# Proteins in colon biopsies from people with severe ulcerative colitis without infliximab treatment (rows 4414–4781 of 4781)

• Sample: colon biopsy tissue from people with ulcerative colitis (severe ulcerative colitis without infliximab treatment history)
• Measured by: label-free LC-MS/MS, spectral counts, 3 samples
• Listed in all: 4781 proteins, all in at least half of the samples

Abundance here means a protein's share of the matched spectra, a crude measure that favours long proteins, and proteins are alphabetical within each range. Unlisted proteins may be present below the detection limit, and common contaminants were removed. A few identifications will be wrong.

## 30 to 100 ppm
symbol	protein id
ABCD3	P28288
ACAD9	Q9H845
ACTR10	Q9NZ32
AFG2A	Q8NB90
ANKRD16	Q6P6B7
ARL2	P36404
ASDURF	L0R819
B3GLCT	Q6Y288
B3GNT3	Q9Y2A9
BCAS3	Q9H6U6
BCKDK	O14874
BROX	Q5VW32
BZW2	Q9Y6E2
C8orf33	Q9H7E9
C9orf78	Q9NZ63
CD19	P15391
CDC42EP5	Q6NZY7
CHTOP	Q9Y3Y2
CISD3	P0C7P0
CLCN7	P51798
COG1	Q8WTW3
COMMD1	Q8N668
COPS7B	Q9H9Q2
CPB2	Q96IY4
DENND4B	O75064
DHRS1	Q96LJ7
DHTKD1	Q96HY7
DIP2B	Q9P265
DMD	P11532
DNAJC11	Q9NVH1
DOCK7	Q96N67
ELMOD2	Q8IZ81
EMG1	Q92979
ERMP1	Q7Z2K6
ERO1B	Q86YB8
FAM174A	Q8TBP5
FAM234A	Q9H0X4
FAS	P25445
FCGR2B	P31994
FLAD1	Q8NFF5
FRYL	O94915
GADD45GIP1	Q8TAE8
GSK3B	P49841
GTF2A1	P52655
GUCA2A	Q02747
HABP4	Q5JVS0
HMGN2	P05204
IDI1	Q13907
IGFBP5	P24593
IGKV1-6	A0A0C4DH72
IMPA2	O14732
INIP	Q9NRY2
IPO8	O15397
KIF1B	O60333
LBH	Q53QV2
LTN1	O94822
LYRM2	Q9NU23
MAPK9	P45984
MCF2L	O15068
MFAP4	P55083
MIOS	Q9NXC5
MMP24OS	A0A0U1RRL7
MRPL1	Q9BYD6
MRPS11	P82912
MTMR1	Q13613
MTMR12	Q9C0I1
MTX1	Q13505
MYO5B	Q9ULV0
NCALD	P61601
NCKIPSD	Q9NZQ3
NOLC1	Q14978
NOP16	Q9Y3C1
NRCAM	Q92823
NUB1	Q9Y5A7
OCLN	Q16625
OTULINL	Q9NUU6
PAM16	Q9Y3D7
PDE6D	O43924
PF4	P02776
PGGHG	Q32M88
PLA2G2A	P14555
PLCB4	Q15147
PLPP1	O14494
POFUT2	Q9Y2G5
PPP6R2	O75170
PRAF2	O60831
PTPRA	P18433
RABGAP1L	Q5R372
RAPH1	Q70E73
RASA2	Q15283
RBM24	Q9BX46
RMC1	Q96DM3
RNGTT	O60942
RPS26P11	Q5JNZ5
RRS1	Q15050
SEMA4D	Q92854
SERF2	P84101
SLC1A4	P43007
SMUG1	Q53HV7
SPINT2	O43291
SPTLC2	O15270
STAT5A	P42229
STX16	O14662
STXBP6	Q8NFX7
TASOR	Q9UK61
TCP11L1	Q9NUJ3
TMEM214	Q6NUQ4
TMEM9B	Q9NQ34
TNPO3	Q9Y5L0
TRIM5	Q9C035
TRPM4	Q8TD43
TUBB4A	P04350
UBE2D3	P61077
WIPI1	Q5MNZ9
WRAP53	Q9BUR4

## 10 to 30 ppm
gene	protein id
ABCC5	O15440
ACVR1	Q04771
ADGRF5	Q8IZF2
ADGRL4	Q9HBW9
AFMID	Q63HM1
ALG2	Q9H553
ALKBH7	Q9BT30
ANAPC1	Q9H1A4
ANAPC2	Q9UJX6
ANAPC4	Q9UJX5
ANKMY2	Q8IV38
ANKZF1	Q9H8Y5
APOC4	P55056
ARHGEF12	Q9NZN5
ARL11	Q969Q4
ARL6IP1	Q15041
ARL6IP4	Q66PJ3
ASCC1	Q8N9N2
ASCC2	Q9H1I8
B4GALT3	O60512
BCAT1	P54687
BCL2L11	O43521
BCL2L14	Q9BZR8
BCL9L	Q86UU0
BLNK	Q8WV28
BNIP1	Q12981
BRCA2	P51587
BRCC3	P46736
BRD8	Q9H0E9
BRI3BP	Q8WY22
BSPRY	Q5W0U4
BTK	Q06187
C5orf22	Q49AR2
CAAP1	Q9H8G2
CALHM5	Q8N5C1
CCDC117	Q8IWD4
CCM2	Q9BSQ5
CD300LF	Q8TDQ1
CD320	Q9NPF0
CD34	P28906
CD37	P11049
CD3D	P04234
CDC123	O75794
CDC26	Q8NHZ8
CDX1	P47902
CDX2	Q99626
CEP135	Q66GS9
CFDP1	Q9UEE9
CHCHD6	Q9BRQ6
CHMP7	Q8WUX9
CIAO2A	Q9H5X1
COG7	P83436
CPA1	P15085
CPNE8	Q86YQ8
CXorf38	Q8TB03
DHX32	Q7L7V1
DICER1	Q9UPY3
DMAC2L	Q99766
DNAH6	Q9C0G6
DNMT1	P26358
DPM1	O60762
DSN1	Q9H410
DUS2	Q9NX74
DYNLT3	P51808
EARS2	Q5JPH6
ECHDC2	Q86YB7
ELF2	Q15723
EML1	O00423
EMSY	Q7Z589
EP400	Q96L91
EXOC4	Q96A65
EXOC5	O00471
EXOSC10	Q01780
EXOSC5	Q9NQT4
EXOSC9	Q06265
FAM91A1	Q658Y4
FBXO6	Q9NRD1
FERRY3	Q9NQ89
FMNL2	Q96PY5
FN3K	Q9H479
GABPB1	Q06547
GEMIN7	Q9H840
GHITM	Q9H3K2
GLCCI1	Q86VQ1
GNPNAT1	Q96EK6
GPN1	Q9HCN4
GSDME	O60443
HDAC6	Q9UBN7
HEATR3	Q7Z4Q2
HEMK2	Q9Y5N5
HMGB3	O15347
HSD11B1	P28845
IFIT2	P09913
IGLV5-45	A0A087WSX0
INTS3	Q68E01
IRF9	Q00978
ITCH	Q96J02
KCTD15	Q96SI1
KCTD9	Q7L273
KIF2A	O00139
L2HGDH	Q9H9P8
LAIR1	Q6GTX8
LANCL2	Q9NS86
LENG1	Q96BZ8
LGALS2	P05162
LIG3	P49916
LMAN2L	Q9H0V9
LRP10	Q7Z4F1
LRSAM1	Q6UWE0
LSG1	Q9H089
LSM5	Q9Y4Y9
LYRM4	Q9HD34
MAN1A1	P33908
MARK3	P27448
MCOLN1	Q9GZU1
MDK	P21741
MFF	Q9GZY8
MGST3	O14880
MICOS13	Q5XKP0
MPP7	Q5T2T1
MPZL1	O95297
MRPL24	Q96A35
MRPL33	O75394
MRPL52	Q86TS9
MRPS2	Q9Y399
MRPS35	P82673
MRTO4	Q9UKD2
MTFR1L	Q9H019
MTSS1	O43312
NAA16	Q6N069
NABP2	Q9BQ15
NCBP1	Q09161
NCDN	Q9UBB6
NCOA2	Q15596
NECTIN3	Q9NQS3
NLRP2	Q9NX02
NMNAT1	Q9HAN9
NOP9	Q86U38
NUDT12	Q9BQG2
NUDT18	Q6ZVK8
NUP133	Q8WUM0
PAG1	Q9NWQ8
PALS1	Q8N3R9
PALS2	Q9NZW5
PARD3	Q8TEW0
PBX1	P40424
PCSK1N	Q9UHG2
PDK3	Q15120
PECR	Q9BY49
PEX5	P50542
PFDN4	Q9NQP4
PHKB	Q93100
PICK1	Q9NRD5
PIEZO1	Q92508
PIK3C3	Q8NEB9
PLCL2	Q9UPR0
PM20D2	Q8IYS1
PMF1	Q6P1K2
POLR2C	P19387
POLR2D	O15514
POLR2M	Q6EEV4
POU2AF1	Q16633
PPFIBP2	Q8ND30
PRKACB	P22694
PTCD3	Q96EY7
PTPRS	Q13332
PTRH1	Q86Y79
R3HDM1	Q15032
RAB24	Q969Q5
RARRES2	Q99969
RASSF5	Q8WWW0
RDH14	Q9HBH5
RELCH	Q9P260
RFX5	P48382
RIPOR1	Q6ZS17
RNF40	O75150
RNF7	Q9UBF6
RPAP1	Q9BWH6
RPAP3	Q9H6T3
RPS4Y1	P22090
RRP9	O43818
SCFD2	Q8WU76
SDE2	Q6IQ49
SEC14L2	O76054
SELENOP	P49908
SELL	P14151
SELPLG	Q14242
SEMA4A	Q9H3S1
SERPINA10	Q9UK55
SERPINE2	P07093
SETD7	Q8WTS6
SGCD	Q92629
SGK3	Q96BR1
SHANK3	Q9BYB0
SIPA1L1	O43166
SLC12A6	Q9UHW9
SLC16A1	P53985
SLC27A2	O14975
SLC40A1	Q9NP59
SLC9A6	Q92581
SMAP	O00193
SMARCA4	P51532
SMARCA5	O60264
SMARCC1	Q92922
SMCR8	Q8TEV9
SNRPB2	P08579
SNX30	Q5VWJ9
SP3	Q02447
SPCS1	Q9Y6A9
SPNS1	Q9H2V7
SRPK1	Q96SB4
SRRM1	Q8IYB3
STARD3NL	O95772
TAF4	O00268
TANC1	Q9C0D5
TBK1	Q9UHD2
TECPR1	Q7Z6L1
TFF2	Q03403
TGFBR2	P37173
THEM4	Q5T1C6
THG1L	Q9NWX6
TK1	P04183
TMEM256	Q8N2U0
TMPRSS2	O15393
TNFAIP8L2	Q6P589
TNIP2	Q8NFZ5
TOR1A	O14656
TOX4	O94842
TRAF3IP3	Q9Y228
TREX1	Q9NSU2
TRIM29	Q14134
TRIM32	Q13049
TSPAN6	O43657
TSPAN9	O75954
TUBGCP3	Q96CW5
U2SURP	O15042
UBASH3B	Q8TF42
UBR2	Q8IWV8
UCK2	Q9BZX2
UEVLD	Q8IX04
UFSP2	Q9NUQ7
UPF2	Q9HAU5
UXS1	Q8NBZ7
VNN1	O95497
WAC	Q9BTA9
WDFY3	Q8IZQ1
WDR45	Q9Y484
WDR74	Q6RFH5
XYLB	O75191
ZC3H18	Q86VM9
ZFAND1	Q8TCF1
ZFAND6	Q6FIF0
ZFHX4	Q86UP3